# PRDX1 Peroxiredoxin-1, Macaca mulatta [G7MGP8]

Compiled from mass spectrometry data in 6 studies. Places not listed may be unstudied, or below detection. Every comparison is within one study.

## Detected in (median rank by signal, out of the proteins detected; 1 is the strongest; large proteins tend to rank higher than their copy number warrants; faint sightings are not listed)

• thymus; rank 52 of 6800 (1 study)
• spleen; rank 51 of 6400 (1 study)
• duodenum; rank 58 of 5900 (1 study)
• thyroid gland; rank 54 of 5000 (1 study)
• kidney; rank 64 of 5900 (1 study)
• lung; rank 72 of 6200 (1 study)
• fallopian tube; rank 75 of 6400 (1 study)
• ovary; rank 74 of 4400 (1 study)
• stomach; rank 93 of 6600 (1 study)
• ileocecum; rank 87 of 5300 (1 study)
• cecum; rank 100 of 6500 (1 study)
• uterus; rank 91 of 4800 (1 study)
• hypothalamus; rank 110 of 6100 (1 study)
• skin of back; rank 100 of 5300 (1 study)
• facial skin; rank 93 of 3400 (1 study)
• aortic arch; rank 120 of 4800 (1 study)
• adrenal gland; rank 140 of 7100 (1 study)
• pancreas; rank 140 of 5300 (1 study)
• femoral vein; rank 120 of 3300 (1 study)
• femoral artery; rank 120 of 3500 (1 study)
• carotid artery; rank 140 of 4500 (1 study)
• pituitary gland; rank 220 of 7200 (1 study)
• hippocampus; rank 200 of 5800 (1 study)
• primary visual cortex; rank 100 of 1200 (1 study)
• frontal pole; rank 290 of 6000 (1 study)
• superior temporal gyrus; rank 290 of 6000 (1 study)
• seminal plasma; rank 160 of 1600 (1 study)
• supramarginal gyrus; rank 320 of 6200 (1 study)
• dorsolateral prefrontal cortex; rank 140 of 1100 (1 study)
• entorhinal cortex; rank 180 of 1300 (1 study)
• liver; rank 440 of 4900 (1 study)
• skeletal muscle; rank 310 of 2000 (1 study)
• heart; rank 420 of 3300 (1 study)

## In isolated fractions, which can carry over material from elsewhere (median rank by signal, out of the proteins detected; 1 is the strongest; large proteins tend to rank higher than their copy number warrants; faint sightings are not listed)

• amniotic fluid, depleted of abundant proteins; rank 260 of 1300 (1 study)
• prefrontal cortex, heat-stable fraction; rank 290 of 1200 (1 study)

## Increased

• gestation day 110 vs day 85 [albumin-depleted amniotic fluid from pregnant rhesus macaques]: 2.1-fold (n=7)
• gestation day 135 vs day 85 [albumin-depleted amniotic fluid from pregnant rhesus macaques]: 1.7-fold (n=7)

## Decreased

• water-insoluble vs water-soluble fraction, young [lens nucleus of female rhesus macaques]: 4.2-fold (n=4)